## 17kDa_Anti_2 domain-containing protein (Rmet_4756) in Cupriavidus metallidurans

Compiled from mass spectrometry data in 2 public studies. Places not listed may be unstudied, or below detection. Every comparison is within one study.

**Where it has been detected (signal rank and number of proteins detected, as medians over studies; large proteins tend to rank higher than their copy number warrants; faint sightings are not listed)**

- cultured cells | rank 830 of 1900 (2 studies, 700 to 960)

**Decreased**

- Cupriavidus metallidurans CH34 cells in mineral water | copper (5 days) vs untreated | 2.4× (n=3)
- Cupriavidus metallidurans CH34 cells in mineral water | copper ions (2 days) vs untreated | 2.3× (n=3)
- Cupriavidus metallidurans CH34 cells in mineral water | copper ions (3 days) vs untreated | 4.5× (n=3)
- Cupriavidus metallidurans CH34 cells in mineral water | copper ions (4 days) vs untreated | 4.8× (n=3)